== Macaca fascicularis MAGI3 Membrane associated guanylate kinase, WW and PDZ domain containing 3 ==

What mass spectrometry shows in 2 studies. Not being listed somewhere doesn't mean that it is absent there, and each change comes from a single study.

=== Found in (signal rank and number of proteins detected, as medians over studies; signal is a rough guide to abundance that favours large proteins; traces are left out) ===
cerebral cortex  rank 2600 of 5300 (1 study)
spinal cord  rank 3500 of 5200 (1 study)

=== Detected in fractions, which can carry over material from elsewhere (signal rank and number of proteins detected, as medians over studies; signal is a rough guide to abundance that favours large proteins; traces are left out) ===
cerebral cortex, synaptosomes  rank 2100 of 7900 (1 study)